Alkaline phosphatase PhoD (phoD), Zymomonas mobilis [Q5NNZ8]

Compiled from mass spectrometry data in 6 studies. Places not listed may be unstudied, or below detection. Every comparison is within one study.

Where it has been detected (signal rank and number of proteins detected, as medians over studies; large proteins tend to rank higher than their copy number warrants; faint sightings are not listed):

• cultured cells — no. 640 of 1500 (6 studies, 550 to 930)

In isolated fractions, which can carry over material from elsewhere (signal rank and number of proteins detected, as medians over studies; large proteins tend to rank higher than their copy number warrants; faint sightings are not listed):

• cultured cells, culture medium — no. 290 of 1200 (1 study)

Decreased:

• cellobiose-adapted growth vs glucose growth — extracellular fraction (culture supernatant) of Zymomonas mobilis ZM4 expressing Caulobacter crescentus glycosyl hydrolase GH3 — 2.1× (n=3)
• sucrose-adapted growth vs glucose growth — extracellular fraction (culture supernatant) of Zymomonas mobilis ZM4 expressing Caulobacter crescentus glycosyl hydrolase GH3 — 2× (n=3)